**Haloferax volcanii trxB2 (oxidoreductase (homolog to thioredoxin-disulfide reductase) [HVO_1061]**

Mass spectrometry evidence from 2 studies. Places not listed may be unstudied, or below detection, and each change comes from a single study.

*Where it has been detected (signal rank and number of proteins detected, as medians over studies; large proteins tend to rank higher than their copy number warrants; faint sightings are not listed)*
- cultured cells; rank 160 of 2200 (1 study)

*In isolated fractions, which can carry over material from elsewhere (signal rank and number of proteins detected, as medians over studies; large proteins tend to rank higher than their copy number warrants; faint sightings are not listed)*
- cultured cells, soluble fraction; rank 160 of 2200 (1 study)
- cultured cells, membranes; rank 310 of 2200 (1 study)